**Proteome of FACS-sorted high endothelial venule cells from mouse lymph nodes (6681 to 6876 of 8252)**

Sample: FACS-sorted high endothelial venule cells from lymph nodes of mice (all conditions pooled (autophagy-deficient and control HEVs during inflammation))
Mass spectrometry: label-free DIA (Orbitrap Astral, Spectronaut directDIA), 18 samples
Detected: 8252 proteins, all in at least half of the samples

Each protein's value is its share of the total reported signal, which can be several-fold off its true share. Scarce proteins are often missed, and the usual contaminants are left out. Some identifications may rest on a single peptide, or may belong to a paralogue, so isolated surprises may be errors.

6681. Histone-lysine N-methyltransferase 2B (Kmt2b)	4.1 ppm
6682. Low-density lipoprotein receptor (Ldlr)	4.1 ppm
6683. Tubulinyl-Tyr carboxypeptidase 1 (Vash1)	4.1 ppm
6684. Immunoglobulin heavy variable 5-9-1 (Ighv5-9-1)	4.1 ppm, detected in 14 of 18
6685. Serpin B5 (Serpinb5)	4.1 ppm, detected in 16 of 18
6686. Cathepsin G (Ctsg)	4.1 ppm, detected in 15 of 18
6687. Single-stranded DNA-binding protein 3 (Ssbp3)	4.1 ppm, detected in 16 of 18
6688. Probable ATP-dependent RNA helicase DDX20 (Ddx20)	4.1 ppm
6689. Probable RNA-binding protein EIF1AD (Eif1ad)	4.1 ppm
6690. Leukocyte antigen CD37 (Cd37)	4.1 ppm, detected in 13 of 18
6691. Prostaglandin reductase 1 (Ptgr1)	4.1 ppm, detected in 17 of 18
6692. Histone-lysine N-methyltransferase SETD2 (Setd2)	4.1 ppm
6693. tRNA pseudouridine synthase-like 1 (Pusl1)	4.1 ppm, detected in 13 of 18
6694. Tuberin (Tsc2)	4.1 ppm
6695. Thymidylate synthase (Tyms)	4.1 ppm
6696. G protein-coupled receptor kinase 5 (Grk5)	4.1 ppm
6697. STE20-related kinase adapter protein alpha (Strada)	4.1 ppm
6698. Leukosialin (Spn)	4.1 ppm, detected in 17 of 18
6699. Ribosomal RNA-processing protein 7 homolog A (Rrp7a)	4.1 ppm
6700. Polyunsaturated fatty acid lipoxygenase ALOX15 (Alox15)	4 ppm, detected in 17 of 18
6701. Ataxin-2 (Atxn2)	4 ppm
6702. Transcription factor JunD (Jund)	4 ppm
6703. Ig lambda-2 chain C region (Iglc2)	4 ppm
6704. Tyrosyl-DNA phosphodiesterase 1 (Tdp1)	4 ppm
6705. Ankyrin repeat domain-containing protein 40 (Ankrd40)	4 ppm
6706. AN1-type zinc finger protein 3 (Zfand3)	4 ppm
6707. KAT8 regulatory NSL complex subunit 3 (Kansl3)	4 ppm
6708. WD repeat-containing protein 81 (Wdr81)	4 ppm
6709. Solute carrier family 2, facilitated glucose transporter member 8 (Slc2a8)	4 ppm, detected in 13 of 18
6710. Transcription initiation factor TFIID subunit 2 (Taf2)	4 ppm
6711. Ankyrin repeat domain-containing protein 49 (Ankrd49)	4 ppm
6712. E3 SUMO-protein ligase NSE2 (Nsmce2)	4 ppm
6713. Mitochondrial ribonuclease P catalytic subunit (Prorp)	4 ppm
6714. tRNA methyltransferase 10 homolog A (Trmt10a)	4 ppm, detected in 16 of 18
6715. Male-enhanced antigen 1 (Mea1)	4 ppm, detected in 17 of 18
6716. Endosomal/lysosomal proton channel TMEM175 (Tmem175)	4 ppm, detected in 17 of 18
6717. G-protein coupled receptor-associated protein LMBRD2 (Lmbrd2)	4 ppm
6718. Signal-induced proliferation-associated 1-like protein 2 (Sipa1l2)	4 ppm, detected in 16 of 18
6719. Actin nucleation-promoting factor WAS (Was)	4 ppm, detected in 17 of 18
6720. Palmitoyltransferase ZDHHC13 (Zdhhc13)	4 ppm
6721. Proteinase-activated receptor 1 (F2r)	4 ppm, detected in 17 of 18
6722. Ubiquitin carboxyl-terminal hydrolase MINDY-2 (Mindy2)	4 ppm
6723. Ergosterol biosynthetic protein 28 homolog (Erg28)	4 ppm
6724. WD repeat domain-containing protein 83 (Wdr83)	4 ppm
6725. Flt3-interacting zinc finger protein 1 (Fiz1)	4 ppm
6726. Histone-lysine N-methyltransferase SETDB1 (Setdb1)	4 ppm, detected in 17 of 18
6727. Son of sevenless homolog 1 (Sos1)	4 ppm
6728. Phosphatidylinositol N-acetylglucosaminyltransferase subunit Q (Pigq)	4 ppm, detected in 17 of 18
6729. Transcription initiation factor TFIID subunit 8 (Taf8)	4 ppm
6730. Cilia- and flagella-associated protein 418 (Cfap418)	4 ppm
6731. Inhibitor of growth protein 3 (Ing3)	4 ppm
6732. Methionine synthase (Mtr)	4 ppm
6733. Microtubule cross-linking factor 2 (Mtcl2)	4 ppm
6734. Ribose-phosphate pyrophosphokinase 2 (Prps2)	4 ppm, detected in 16 of 18
6735. Cyclic AMP-dependent transcription factor ATF-2 (Atf2)	4 ppm
6736. Transcription factor E2F4 (E2f4)	4 ppm
6737. Solute carrier family 25 member 16 (Slc25a16)	4 ppm, detected in 17 of 18
6738. Epidermal growth factor receptor kinase substrate 8-like protein 1 (Eps8l1)	4 ppm, detected in 17 of 18
6739. Zinc finger protein 319 (Znf319)	4 ppm
6740. Zinc finger and BTB domain-containing protein 22 (Zbtb22)	4 ppm, detected in 15 of 18
6741. RING finger and CHY zinc finger domain-containing protein 1 (Rchy1)	4 ppm
6742. Centrosomal protein of 41 kDa (Cep41)	4 ppm
6743. RNA-binding protein 33 (Rbm33)	4 ppm
6744. DNA polymerase epsilon subunit 2 (Pole2)	4 ppm, detected in 16 of 18
6745. Ankyrin repeat domain 50 (Ankrd50)	4 ppm, detected in 16 of 18
6746. Osteopetrosis-associated transmembrane protein 1 (Ostm1)	4 ppm, detected in 15 of 18
6747. Endomucin (Emcn)	4 ppm, detected in 17 of 18
6748. Unconventional myosin-XIX (Myo19)	4 ppm
6749. Angiopoietin-related protein 3 (Angptl3)	4 ppm, detected in 17 of 18
6750. Alpha-tocopherol transfer protein-like (Ttpal)	4 ppm, detected in 17 of 18
6751. URB2 ribosome biogenesis 2 homolog (S. cerevisiae) (Urb2)	4 ppm
6752. UPF0235 protein C15orf40 homolog (Q9CRC3)	3.9 ppm
6753. Zinc finger protein 423 (Znf423)	3.9 ppm
6754. Interferon-related developmental regulator 2 (Ifrd2)	3.9 ppm
6755. Protein Daple (Ccdc88c)	3.9 ppm
6756. Tyrosine-protein phosphatase non-receptor type 18 (Ptpn18)	3.9 ppm, detected in 17 of 18
6757. Rho guanine nucleotide exchange factor (GEF) 11 (Arhgef11)	3.9 ppm
6758. Leucine-rich repeat serine/threonine-protein kinase 2 (Lrrk2)	3.9 ppm
6759. Segment polarity protein dishevelled homolog DVL-1 (Dvl1)	3.9 ppm
6760. DNA-directed RNA polymerase III subunit RPC4 (Polr3d)	3.9 ppm, detected in 17 of 18
6761. Transmembrane and ubiquitin-like domain-containing protein 2 (Tmub2)	3.9 ppm
6762. Calcium-binding protein 39-like (Cab39l)	3.9 ppm
6763. Proto-oncogene tyrosine-protein kinase LCK (Lck)	3.9 ppm, detected in 16 of 18
6764. Ferric-chelate reductase 1 (FRRS1)	3.9 ppm, detected in 17 of 18
6765. Lathosterol oxidase (Sc5d)	3.9 ppm, detected in 16 of 18
6766. TLC domain-containing protein 3A (Tlcd3a)	3.9 ppm, detected in 14 of 18
6767. TBC1 domain family member 4 (Tbc1d4)	3.9 ppm, detected in 17 of 18
6768. NADH dehydrogenase [ubiquinone] 1 alpha subcomplex subunit 4-like 2 (Ndufa4l2)	3.9 ppm, detected in 13 of 18
6769. TM2 domain-containing protein 3 (Tm2d3)	3.9 ppm
6770. HAUS augmin-like complex subunit 1 (Haus1)	3.9 ppm
6771. Collectin-10 (Colec10)	3.9 ppm, detected in 17 of 18
6772. ATP-binding cassette sub-family G member 3 (Abcg3)	3.9 ppm, detected in 17 of 18
6773. PAN2-PAN3 deadenylation complex catalytic subunit Pan2 (Pan2)	3.9 ppm
6774. CD166 antigen (Alcam)	3.9 ppm
6775. tRNA (cytosine(72)-C(5))-methyltransferase NSUN6 (Nsun6)	3.9 ppm
6776. Molybdenum cofactor sulfurase (Mocos)	3.9 ppm
6777. Uncharacterized protein C19orf47 homolog (Q8R3Y5)	3.9 ppm
6778. Transcriptional adapter 3 (Tada3)	3.9 ppm, detected in 16 of 18
6779. BLOC-2 complex member HPS6 (Hps6)	3.9 ppm, detected in 17 of 18
6780. N-alpha-acetyltransferase 16, NatA auxiliary subunit (Naa16)	3.9 ppm
6781. Carbohydrate sulfotransferase 7 (Chst7)	3.9 ppm
6782. INO80 complex subunit B (Ino80b)	3.9 ppm
6783. Guanine nucleotide exchange factor VAV3 (Vav3)	3.9 ppm
6784. (E3-independent) E2 ubiquitin-conjugating enzyme UBE2O (Ube2o)	3.9 ppm
6785. Serum paraoxonase/arylesterase 1 (Pon1)	3.9 ppm, detected in 15 of 18
6786. Exostosin-1 (Ext1)	3.9 ppm, detected in 17 of 18
6787. HAUS augmin-like complex, subunit 6 (Haus6)	3.9 ppm
6788. Neural proliferation differentiation and control protein 1 (Npdc1)	3.8 ppm, detected in 17 of 18
6789. Zinc finger protein 346 (Znf346)	3.8 ppm, detected in 17 of 18
6790. WD repeat, SAM and U-box domain-containing protein 1 (Wdsub1)	3.8 ppm, detected in 16 of 18
6791. Zinc finger protein 62 (Zfp62)	3.8 ppm
6792. Shootin-1 (Shtn1)	3.8 ppm
6793. AP-4 complex subunit mu-1 (Ap4m1)	3.8 ppm, detected in 17 of 18
6794. NF-kappa-B inhibitor epsilon (Nfkbie)	3.8 ppm, detected in 16 of 18
6795. Sulfhydryl oxidase 1 (Qsox1)	3.8 ppm
6796. Inositol 1,4,5-triphosphate receptor associated 2 (Irag2)	3.8 ppm, detected in 16 of 18
6797. Coagulation factor VIII (F8)	3.8 ppm, detected in 16 of 18
6798. Calcium/calmodulin-dependent protein kinase type IV (Camk4)	3.8 ppm, detected in 14 of 18
6799. Pleckstrin homology domain-containing family M member 1 (Plekhm1)	3.8 ppm, detected in 17 of 18
6800. Protein HGH1 homolog (Hgh1)	3.8 ppm, detected in 17 of 18
6801. Metalloproteinase inhibitor 2 (Timp2)	3.8 ppm
6802. AT-rich interactive domain-containing protein 4B (Arid4b)	3.8 ppm
6803. CD48 antigen (Cd48)	3.8 ppm
6804. All-trans-retinol 13,14-reductase (Retsat)	3.8 ppm, detected in 17 of 18
6805. Krueppel-like factor 4 (Klf4)	3.8 ppm, detected in 17 of 18
6806. Immunoglobulin heavy constant delta (Ighd)	3.8 ppm, detected in 16 of 18
6807. Triacylglycerol hydrolase DDHD2 (Ddhd2)	3.8 ppm, detected in 17 of 18
6808. Sterol 26-hydroxylase, mitochondrial (Cyp27a1)	3.8 ppm, detected in 16 of 18
6809. Poly(A) RNA polymerase GLD2 (Tent2)	3.8 ppm
6810. Alpha-2,8-sialyltransferase 8F (St8sia6)	3.8 ppm, detected in 17 of 18
6811. Matrix metalloproteinase-14 (Mmp14)	3.8 ppm
6812. Lysozyme C-2 (Lyz2)	3.8 ppm, detected in 12 of 18
6813. E3 ubiquitin-protein ligase MYCBP2 (Mycbp2)	3.8 ppm
6814. Endophilin-A3 (Sh3gl3)	3.8 ppm, detected in 13 of 18
6815. BCL2/adenovirus E1B 19 kDa protein-interacting protein 3 (Bnip3)	3.8 ppm, detected in 12 of 18
6816. TGF-beta receptor type-1 (Tgfbr1)	3.8 ppm, detected in 16 of 18
6817. Serine/threonine-protein kinase/endoribonuclease IRE2 (Ern2)	3.8 ppm, detected in 13 of 18
6818. DNA-directed RNA polymerase II subunit GRINL1A (Polr2m)	3.8 ppm
6819. FLYWCH-type zinc finger-containing protein 1 (Flywch1)	3.8 ppm
6820. Trimethylguanosine synthase (Tgs1)	3.8 ppm
6821. Rapamycin-insensitive companion of mTOR (Rictor)	3.8 ppm
6822. Arf-GAP with GTPase, ANK repeat and PH domain-containing protein 1 (Agap1)	3.8 ppm
6823. Cytochrome P450 2F2 (Cyp2f2)	3.8 ppm, detected in 13 of 18
6824. Aldo-keto reductase family 1, member C19 (Akr1c19)	3.8 ppm, detected in 12 of 18
6825. Cyclic GMP-AMP synthase (Cgas)	3.8 ppm
6826. Enoyl-CoA hydratase domain-containing protein 3, mitochondrial (Echdc3)	3.8 ppm, detected in 16 of 18
6827. Zinc finger FYVE domain-containing protein 1 (Zfyve1)	3.8 ppm
6828. Recombining binding protein suppressor of hairless (Rbpj)	3.8 ppm, detected in 17 of 18
6829. Cytochrome c oxidase assembly protein COX19 (Cox19)	3.8 ppm, detected in 17 of 18
6830. Adenine nucleotide translocase lysine N-methyltransferase (Antkmt)	3.8 ppm
6831. BCL-6 corepressor (Bcor)	3.8 ppm, detected in 10 of 18
6832. Breast cancer anti-estrogen resistance protein 3 homolog (Bcar3)	3.8 ppm
6833. E3 ubiquitin-protein ligase TRIM35 (Trim35)	3.8 ppm
6834. Spermatogenesis-associated protein 6 (Spata6)	3.8 ppm
6835. Nonsense-mediated mRNA decay factor SMG5 (Smg5)	3.8 ppm
6836. N-lysine methyltransferase SMYD2 (Smyd2)	3.8 ppm
6837. UbiA prenyltransferase domain-containing protein 1 (Ubiad1)	3.8 ppm, detected in 13 of 18
6838. Rap guanine nucleotide exchange factor 5 (Rapgef5)	3.7 ppm
6839. Phospholipase DDHD1 (Ddhd1)	3.7 ppm
6840. MICAL-like protein 2 (Micall2)	3.7 ppm, detected in 17 of 18
6841. FYN-binding protein 1 (Fyb1)	3.7 ppm
6842. FHF complex subunit HOOK-interacting protein 1B (Fhip1b)	3.7 ppm
6843. Zinc finger MYM-type protein 2 (Zmym2)	3.7 ppm
6844. Ribonuclease P protein subunit p38 (Rpp38)	3.7 ppm, detected in 17 of 18
6845. Retinol dehydrogenase 13 (Rdh13)	3.7 ppm
6846. Anthrax toxin receptor 2 (Antxr2)	3.7 ppm
6847. DNA fragmentation factor subunit beta (Dffb)	3.7 ppm
6848. Importin-8 (Ipo8)	3.7 ppm
6849. Transcription factor PU.1 (Spi1)	3.7 ppm
6850. Phosphatase and actin regulator (Phactr2)	3.7 ppm
6851. Glomulin (Glmn)	3.7 ppm
6852. Cytosolic iron-sulfur assembly component 3 (Ciao3)	3.7 ppm, detected in 17 of 18
6853. Glutaminyl-peptide cyclotransferase (Qpct)	3.7 ppm, detected in 17 of 18
6854. Activin receptor type-1 (Acvr1)	3.7 ppm
6855. Mitogen-activated protein kinase kinase kinase kinase 3 (Map4k3)	3.7 ppm
6856. Transcriptional adapter 1 (Tada1)	3.7 ppm
6857. DNA polymerase lambda (Poll)	3.7 ppm, detected in 15 of 18
6858. Germinal-center associated nuclear protein (Mcm3ap)	3.7 ppm
6859. Fructose-2,6-bisphosphatase TIGAR (Tigar)	3.7 ppm
6860. BLOC-1-related complex subunit 7 (Borcs7)	3.7 ppm, detected in 17 of 18
6861. AP-3 complex subunit sigma-2 (Ap3s2)	3.7 ppm, detected in 17 of 18
6862. PAK4-inhibitor INKA1 (Inka1)	3.7 ppm, detected in 17 of 18
6863. Sedoheptulokinase (Shpk)	3.7 ppm
6864. Transcription factor IIIB 90 kDa subunit (Brf1)	3.7 ppm
6865. Derlin-2 (Derl2)	3.7 ppm, detected in 13 of 18
6866. N-acetyllactosaminide alpha-1,3-galactosyltransferase (Ggta1)	3.7 ppm
6867. Leucine-rich repeat and WD repeat-containing protein 1 (LRWD1)	3.7 ppm
6868. PHD finger protein 1 (Phf1)	3.7 ppm
6869. Nonsense-mediated mRNA decay factor SMG9 (Smg9)	3.7 ppm
6870. Polypeptide N-acetylgalactosaminyltransferase 15 (Galnt15)	3.7 ppm
6871. SH3 domain-binding protein 1 (Sh3bp1)	3.7 ppm, detected in 17 of 18
6872. Sterol regulatory element-binding protein cleavage-activating protein (Scap)	3.7 ppm
6873. Nucleolus and neural progenitor protein (Nepro)	3.7 ppm, detected in 17 of 18
6874. Zinc finger CCHC domain-containing protein 7 (Zcchc7)	3.7 ppm
6875. Retinoic acid receptor gamma (Rarg)	3.7 ppm, detected in 16 of 18
6876. Phosphatidylinositol 4,5-bisphosphate 3-kinase catalytic subunit beta isoform (Pik3cb)	3.7 ppm